== CTHT_0070290 (DUF2423 domain-containing protein) in Chaetomium thermophilum [G0SHK0] ==

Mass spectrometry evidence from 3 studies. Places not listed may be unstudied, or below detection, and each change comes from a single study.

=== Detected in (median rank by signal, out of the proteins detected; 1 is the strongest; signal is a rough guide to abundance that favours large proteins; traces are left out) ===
cultured cells	#2400 of 5000 (1 study)

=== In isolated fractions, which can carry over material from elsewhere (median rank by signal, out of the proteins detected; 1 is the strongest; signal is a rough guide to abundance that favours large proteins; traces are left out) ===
cultured cells, high-molecular-weight SEC fractions	#780 of 3000 (1 study)

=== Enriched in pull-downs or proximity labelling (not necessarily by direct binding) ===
anti-FLAG pull-downs from Chaetomium thermophilum membranes; SND3-TwinStrep/CCDC47-FLAG pull-down vs wild-type control pull-down: quantified only in SND3/CCDC47 IP (n=4)
ribosome-pellet fraction of anti-FLAG pull-downs from Chaetomium thermophilum membranes; SND3-TwinStrep/CCDC47-FLAG pull-down vs wild-type control pull-down, both in the ribosome-pellet fraction: quantified only in SND3/CCDC47 pellet (n=4)